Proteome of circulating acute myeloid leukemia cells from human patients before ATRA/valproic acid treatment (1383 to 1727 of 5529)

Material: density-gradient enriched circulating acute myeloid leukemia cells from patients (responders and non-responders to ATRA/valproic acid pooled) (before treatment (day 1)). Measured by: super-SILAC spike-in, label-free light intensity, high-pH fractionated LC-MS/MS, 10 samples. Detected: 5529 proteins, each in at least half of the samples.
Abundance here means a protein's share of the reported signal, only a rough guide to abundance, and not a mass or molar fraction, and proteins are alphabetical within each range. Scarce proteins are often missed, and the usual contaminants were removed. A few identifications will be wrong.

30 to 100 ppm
ABCA13 (ATP-binding cassette sub-family A member 13); ABCD3 (ATP-binding cassette sub-family D member 3); ABCF1 (ATP-binding cassette sub-family F member 1); ACO1 (Cytoplasmic aconitate hydratase); ACOT9 (Acyl-coenzyme A thioesterase 9, mitochondrial); ACOX1 (Peroxisomal acyl-coenzyme A oxidase 1); ACSL3 (Fatty acid CoA ligase Acsl3); ACSL4 (Long-chain-fatty-acid--CoA ligase 4).
ADSL (Adenylosuccinate lyase); AGA (N(4)-(beta-N-acetylglucosaminyl)-L-asparaginase); AIMP1 (Aminoacyl tRNA synthase complex-interacting multifunctional protein 1); AIP (AH receptor-interacting protein); AKAP8 (A-kinase anchor protein 8); AKR1B1 (Aldo-keto reductase family 1 member B1); ALDH3A2 (Aldehyde dehydrogenase family 3 member A2); AP1M1 (AP-1 complex subunit mu-1).
AP1S2 (AP-1 complex subunit sigma-2); AP3M1 (AP-3 complex subunit mu-1); AREL1 (Apoptosis-resistant E3 ubiquitin protein ligase 1); ARHGAP25 (Rho GTPase-activating protein 25); ATG2B (Autophagy-related protein 2 homolog B); ATP2B4 (Plasma membrane calcium-transporting ATPase 4); ATP5PF (ATP synthase peripheral stalk subunit F6, mitochondrial); ATP6V1E1 (V-type proton ATPase subunit E 1).
ATP6V1G1 (V-type proton ATPase subunit G 1); ATP6V1H (V-type proton ATPase subunit H); BAZ1A (Bromodomain adjacent to zinc finger domain protein 1A); BCL2L13 (Bcl-2-like protein 13); BEND3 (BEN domain-containing protein 3); BID (BH3-interacting domain death agonist); BIN2 (Bridging integrator 2); BLMH (Bleomycin hydrolase).
BRD4 (Bromodomain-containing protein 4); BTF3L4 (Transcription factor BTF3 homolog 4); BTK (Tyrosine-protein kinase BTK); CAMK2G (Calcium/calmodulin-dependent protein kinase type II subunit gamma); CAST (Calpastatin); CBFB (Core-binding factor subunit beta); CD47 (Leukocyte surface antigen CD47); CDC73 (Parafibromin).
CDK11B (Cyclin-dependent kinase 11B); CDKN2AIP (CDKN2A-interacting protein); CES1 (Liver carboxylesterase 1); CHI3L1 (Chitinase-3-like protein 1); CHID1 (Chitinase domain-containing protein 1); CLINT1 (Clathrin interactor 1); CMAS (N-acylneuraminate cytidylyltransferase); CNBP (CCHC-type zinc finger nucleic acid binding protein).
CNPY2 (Protein canopy homolog 2); COASY (Bifunctional coenzyme A synthase); COMMD9 (COMM domain-containing protein 9); COPS2 (COP9 signalosome complex subunit 2); COPS3 (COP9 signalosome complex subunit 3); COQ8A (Atypical kinase COQ8A, mitochondrial); COQ9 (Ubiquinone biosynthesis protein COQ9, mitochondrial); CPNE2 (Copine-2).
CPVL (Probable serine carboxypeptidase CPVL); CREB1 (Cyclic AMP-responsive element-binding protein 1); CRNKL1 (Crooked neck-like protein 1); CSNK2A2 (Casein kinase II subunit alpha'); CSTF2 (Cleavage stimulation factor subunit 2); CTCF (Transcriptional repressor CTCF); CTPS1 (CTP synthase 1); CTSH (Pro-cathepsin H).
CUTA (Protein CutA); CYB5R1 (NADH-cytochrome b5 reductase 1); CYBC1 (Cytochrome b-245 chaperone 1); CYFIP2 (Cytoplasmic FMR1-interacting protein 2); DDT/DDTL (D-dopachrome decarboxylase); DDX24 (ATP-dependent RNA helicase DDX24); DDX50 (ATP-dependent RNA helicase DDX50); DIDO1 (Death-inducer obliterator 1).
DIS3 (Exosome complex exonuclease RRP44); DNAJA2 (DnaJ homolog subfamily A member 2); DNAJC11 (DnaJ homolog subfamily C member 11); DNAJC3 (DnaJ homolog subfamily C member 3); DOCK11 (Dedicator of cytokinesis protein 11); DPM1 (Dolichol-phosphate mannosyltransferase subunit 1); DR1 (Protein Dr1); DUT (Deoxyuridine 5'-triphosphate nucleotidohydrolase, mitochondrial).
ECHDC1 (Ethylmalonyl-CoA decarboxylase); EDF1 (Endothelial differentiation-related factor 1); EEA1 (Early endosome antigen 1); EIF1AX (Eukaryotic translation initiation factor 1A, X-chromosomal); EIF2AK4 (eIF-2-alpha kinase GCN2); EIF4G2 (Eukaryotic translation initiation factor 4 gamma 2); ELOB (Elongin-B); EPHX1 (Epoxide hydrolase 1).
EXOSC10 (Exosome complex component 10); F11R (Junctional adhesion molecule A); FAM162A (Protein FAM162A); FDXR (NADPH:adrenodoxin oxidoreductase, mitochondrial); FGB (Fibrinogen beta chain); FGR (Tyrosine-protein kinase Fgr); FIS1 (Mitochondrial fission 1 protein); FKBP3 (Peptidyl-prolyl cis-trans isomerase FKBP3).
FKBP8 (Peptidyl-prolyl cis-trans isomerase FKBP8); FN1 (Fibronectin); FUBP3 (Far upstream element-binding protein 3); FXR1 (RNA-binding protein FXR1); GALK1 (Galactokinase); GCDH (Glutaryl-CoA dehydrogenase, mitochondrial); GDI1 (Rab GDP dissociation inhibitor alpha); GFM1 (Elongation factor G, mitochondrial).
GMFB (Glia maturation factor beta); GNAI3 (Guanine nucleotide-binding protein G(i) subunit alpha-3); GNAQ (Guanine nucleotide-binding protein G(q) subunit alpha); GNB4 (Guanine nucleotide-binding protein subunit beta-4); GNG5 (Guanine nucleotide-binding protein G(I)/G(S)/G(O) subunit gamma-5); GOLPH3 (Golgi phosphoprotein 3); GORASP2 (Golgi reassembly-stacking protein 2); GRN (Progranulin).
GSPT1 (Eukaryotic peptide chain release factor GTP-binding subunit ERF3A); GSS (Glutathione synthetase); GTF2F1 (General transcription factor IIF subunit 1); GTPBP4 (GTP-binding protein 4); H6PD (GDH/6PGL endoplasmic bifunctional protein); HACD3 (Very-long-chain (3R)-3-hydroxyacyl-CoA dehydratase 3); HCK (Tyrosine-protein kinase HCK); HINT2 (Adenosine 5'-monophosphoramidase HINT2).
HK2 (Hexokinase-2); HMGA1 (High mobility group protein HMG-I/HMG-Y); HMGCL (Hydroxymethylglutaryl-CoA lyase, mitochondrial); HP (Haptoglobin); HSPB1 (Heat shock protein beta-1); IDH3B (Isocitrate dehydrogenase [NAD] subunit beta, mitochondrial); IGFBP2 (Insulin-like growth factor-binding protein 2); IKZF1 (DNA-binding protein Ikaros).
ILK (Scaffold protein ILK); ILVBL (2-hydroxyacyl-CoA lyase 2); INTS1 (Integrator complex subunit 1); INTS3 (Integrator complex subunit 3); INTS5 (Integrator complex subunit 5); ITGA2B (Integrin alpha-IIb); ITGA5 (Integrin alpha-5); ITGB3 (Integrin beta-3).
ITPR2 (Inositol 1,4,5-trisphosphate-gated calcium channel ITPR2); KPNA3 (Importin subunit alpha-4); LACTB (Serine beta-lactamase-like protein LACTB, mitochondrial); LAMTOR2 (Ragulator complex protein LAMTOR2); LAMTOR4 (Ragulator complex protein LAMTOR4); LARP1 (La-related protein 1); LAS1L (Ribosomal biogenesis protein LAS1L); LGALS9 (Galectin-9).
LPCAT3 (Lysophospholipid acyltransferase 5); LRRC40 (Leucine-rich repeat-containing protein 40); LRRC47 (Leucine-rich repeat-containing protein 47); LSM2 (U6 snRNA-associated Sm-like protein LSm2); LSM4 (U6 snRNA-associated Sm-like protein LSm4); LSM8 (U6 snRNA-associated Sm-like protein LSm8); LY75 (Lymphocyte antigen 75); LYAR (Cell growth-regulating nucleolar protein).
M6PR (Cation-dependent mannose-6-phosphate receptor); MAGT1 (Dolichyl-diphosphooligosaccharide--protein glycosyltransferase subunit MAGT1); MANF (Mesencephalic astrocyte-derived neurotrophic factor); MAT2A (S-adenosylmethionine synthase isoform type-2); MBNL1 (Muscleblind-like protein 1); MDN1 (Midasin); MECP2 (Methyl-CpG-binding protein 2); MFSD10 (Major facilitator superfamily domain-containing protein 10).
MGST3 (Glutathione S-transferase 3, mitochondrial); MIX23 (Protein MIX23); MORC3 (MORC family CW-type zinc finger protein 3); MPDU1 (Mannose-P-dolichol utilization defect 1 protein); MRPL1 (Large ribosomal subunit protein uL1m); MRPL11 (Large ribosomal subunit protein uL11m); MRPL44 (Large ribosomal subunit protein mL44); MRPS22 (Small ribosomal subunit protein mS22).
MS4A3 (Membrane-spanning 4-domains subfamily A member 3); MSH6 (DNA mismatch repair protein Msh6); MTOR (Serine/threonine-protein kinase mTOR); MTX2 (Metaxin-2); MYCBP2 (E3 ubiquitin-protein ligase MYCBP2); MYDGF (Myeloid-derived growth factor); NADK2 (NAD kinase 2, mitochondrial); NAE1 (NEDD8-activating enzyme E1 regulatory subunit).
NAGK (N-acetyl-D-glucosamine kinase); NAMPT (Nicotinamide phosphoribosyltransferase); NCF1/NCF1B/NCF1C (Neutrophil cytosol factor 1); NCF2 (Neutrophil cytosol factor 2); NCKAP1L (Nck-associated protein 1-like); NCLN (BOS complex subunit NCLN); NCSTN (Nicastrin); NDUFB11 (NADH dehydrogenase [ubiquinone] 1 beta subcomplex subunit 11, mitochondrial).
NDUFB8 (NADH dehydrogenase [ubiquinone] 1 beta subcomplex subunit 8, mitochondrial); NDUFS5 (NADH dehydrogenase [ubiquinone] iron-sulfur protein 5); NDUFV2 (NADH dehydrogenase [ubiquinone] flavoprotein 2, mitochondrial); NDUFV3 (NADH dehydrogenase [ubiquinone] flavoprotein 3, mitochondrial); NIPBL (Nipped-B-like protein); NIT2 (Omega-amidase NIT2); NOP10 (H/ACA ribonucleoprotein complex subunit 3); NSFL1C (NSFL1 cofactor p47).
NUDT19 (Acyl-coenzyme A diphosphatase NUDT19); NUDT5 (ADP-sugar pyrophosphatase); NUP153 (Nuclear pore complex protein Nup153); NUP188 (Nucleoporin NUP188); NUP214 (Nuclear pore complex protein Nup214); NUP54 (Nucleoporin p54); NUP85 (Nuclear pore complex protein Nup85); NXF1 (Nuclear RNA export factor 1).
OAT (Ornithine aminotransferase, mitochondrial); OGT (UDP-N-acetylglucosamine--peptide N-acetylglucosaminyltransferase 110 kDa subunit); OSBPL8 (Oxysterol-binding protein-related protein 8); PACSIN2 (Protein kinase C and casein kinase substrate in neurons protein 2); PAFAH1B1 (Platelet-activating factor acetylhydrolase IB subunit beta); PCCB (Propionyl-CoA carboxylase beta chain, mitochondrial); PCK2 (Phosphoenolpyruvate carboxykinase [GTP], mitochondrial); PCYT1A (Choline-phosphate cytidylyltransferase A).
PDCD10 (Programmed cell death protein 10); PEPD (Xaa-Pro dipeptidase); PF4 (Platelet factor 4); PGRMC2 (Membrane-associated progesterone receptor component 2); PHF5A (PHD finger-like domain-containing protein 5A); PICALM (Phosphatidylinositol-binding clathrin assembly protein); PIGS (GPI-anchor transamidase component PIGS); PITPNB (Phosphatidylinositol transfer protein beta isoform).
PLCG2 (1-phosphatidylinositol 4,5-bisphosphate phosphodiesterase gamma-2); PLOD3 (Multifunctional procollagen lysine hydroxylase and glycosyltransferase LH3); PMPCB (Mitochondrial-processing peptidase subunit beta); POGZ (Pogo transposable element with ZNF domain); POLR2C (DNA-directed RNA polymerase II subunit RPB3); POLR2E (DNA-directed RNA polymerases I, II, and III subunit RPABC1); POSTN (Periostin); PPIH (Peptidyl-prolyl cis-trans isomerase H).
PPP1R7 (Protein phosphatase 1 regulatory subunit 7); PPP1R8 (Nuclear inhibitor of protein phosphatase 1); PPP3CA (Protein phosphatase 3 catalytic subunit alpha); PPP6C (Serine/threonine-protein phosphatase 6 catalytic subunit); PREB (Guanine nucleotide-exchange factor SEC12); PSMB10 (Proteasome subunit beta type-10); PSMB6 (Proteasome subunit beta type-6); PSMB7 (Proteasome subunit beta type-7).
PSME3 (Proteasome activator complex subunit 3); PTCD3 (Small ribosomal subunit protein mS39); PTDSS1 (Phosphatidylserine synthase 1); PTGES2 (Prostaglandin E synthase 2); PTK2B (Protein-tyrosine kinase 2-beta); PTPA (Serine/threonine-protein phosphatase 2A activator); PTPN1 (Tyrosine-protein phosphatase non-receptor type 1); PUM3 (Pumilio homolog 3).
PUS1 (Pseudouridylate synthase 1 homolog); PWP2 (Periodic tryptophan protein 2 homolog); QKI (KH domain-containing RNA-binding protein QKI); RAB18 (Ras-related protein Rab-18); RAB21 (Ras-related protein Rab-21); RAB9A (Ras-related protein Rab-9A); RAE1 (mRNA export factor RAE1); RALB (Ras-related protein Ral-B).
RALBP1 (RalA-binding protein 1); RAP2B (Ras-related protein Rap-2b); RBM12 (RNA-binding protein 12); RBM26 (RNA-binding protein 26); RBM4 (RNA-binding protein 4); RCSD1 (CapZ-interacting protein); RER1 (Protein RER1); RFC5 (Replication factor C subunit 5).
RHOT2 (Mitochondrial Rho GTPase 2); RMDN1 (Regulator of microtubule dynamics protein 1); RNASEH2A (Ribonuclease H2 subunit A); RPA3 (Replication protein A 14 kDa subunit); RPL29 (Large ribosomal subunit protein eL29); RPL32 (Large ribosomal subunit protein eL32); RPL36A (Large ribosomal subunit protein eL42); RPS6KA3 (Ribosomal protein S6 kinase alpha-3).
RRP1B (Ribosomal RNA processing protein 1 homolog B); RSU1 (Ras suppressor protein 1); RTF1 (RNA polymerase-associated protein RTF1 homolog); RUFY1 (RUN and FYVE domain-containing protein 1); S100A12 (Protein S100-A12); S100P (Protein S100-P); SARS1 (Serine--tRNA ligase, cytoplasmic); SEC23A (Protein transport protein Sec23A).
SERPINH1 (Serpin H1); SH3BP1 (SH3 domain-binding protein 1); SH3GLB1 (Endophilin-B1); SHOX2 (Short stature homeobox protein 2); SIRPA (Tyrosine-protein phosphatase non-receptor type substrate 1); SLC25A12 (Electrogenic aspartate/glutamate antiporter SLC25A12, mitochondrial); SLC2A3/SLC2A14 (Solute carrier family 2, facilitated glucose transporter member 3); SMARCA4 (SWI/SNF-related matrix-associated actin-dependent regulator of chromatin subfamily A member 4).
SNAP23 (Synaptosomal-associated protein 23); SNRPC (U1 small nuclear ribonucleoprotein C); SNX1 (Sorting nexin-1); SNX3 (Sorting nexin-3); SORL1 (Sortilin-related receptor); SPTLC1 (Serine palmitoyltransferase 1); SPTLC2 (Serine palmitoyltransferase 2); SRM (Spermidine synthase).
SRSF11 (Serine/arginine-rich splicing factor 11); STAT5A (Signal transducer and activator of transcription 5A); STIM1 (Stromal interaction molecule 1); STK10 (Serine/threonine-protein kinase 10); STK26 (Serine/threonine-protein kinase 26); STRAP (Serine-threonine kinase receptor-associated protein); SUGT1 (Protein SGT1 homolog); SYNE3 (Nesprin-3).
SYPL1 (Synaptophysin-like protein 1); TAP2 (Antigen peptide transporter 2); TBCA (Tubulin-specific chaperone A); TBRG4 (FAST kinase domain-containing protein 4); TERF2IP (Telomeric repeat-binding factor 2-interacting protein 1); THYN1 (Thymocyte nuclear protein 1); TIMM13 (Mitochondrial import inner membrane translocase subunit Tim13); TM9SF4 (Transmembrane 9 superfamily member 4).
TMEM109 (Voltage-gated monoatomic cation channel TMEM109); TMEM33 (Transmembrane protein 33); TNIK (TRAF2 and NCK-interacting protein kinase); TOLLIP (Toll-interacting protein); TOM1 (Target of Myb1 membrane trafficking protein); TOMM40 (Mitochondrial import receptor subunit TOM40 homolog); TRA2A (Transformer-2 protein homolog alpha); TRAF3IP3 (TRAF3-interacting JNK-activating modulator).
TRIP12 (E3 ubiquitin-protein ligase TRIP12); TRMT10C (tRNA methyltransferase 10 homolog C); TSNAX (Translin-associated protein X); TUBA1A (Tubulin alpha-1A chain); TUBB6 (Tubulin beta-6 chain); TUBG1/TUBG2 (Tubulin gamma-1 chain); UBA3 (NEDD8-activating enzyme E1 catalytic subunit); UBE2V1 (Ubiquitin-conjugating enzyme E2 variant 1).
UBQLN4 (Ubiquilin-4); UQCR10 (Cytochrome b-c1 complex subunit 9); UROD (Uroporphyrinogen decarboxylase); USP15 (Ubiquitin carboxyl-terminal hydrolase 15); USP48 (Ubiquitin carboxyl-terminal hydrolase 48); VAMP7 (Vesicle-associated membrane protein 7); VIRMA (Protein virilizer homolog); VPS13C (Intermembrane lipid transfer protein VPS13C).
WAPL (Wings apart-like protein homolog); WAS (Actin nucleation-promoting factor WAS); WASHC4 (WASH complex subunit 4); WASHC5 (WASH complex subunit 5); WBP11 (WW domain-binding protein 11); WDR12 (Ribosome biogenesis protein WDR12); WDR18 (WD repeat-containing protein 18); WDR3 (WD repeat-containing protein 3).
WDR75 (WD repeat-containing protein 75); WDR82 (WD repeat-containing protein 82); XPNPEP1 (Xaa-Pro aminopeptidase 1); ZCCHC8 (Zinc finger CCHC domain-containing protein 8); ZMPSTE24 (CAAX prenyl protease 1 homolog); ZNF22 (Zinc finger protein 22); ZNF326 (DBIRD complex subunit ZNF326); ZNF638 (Zinc finger protein 638).
ZRANB2 (Zinc finger Ran-binding domain-containing protein 2).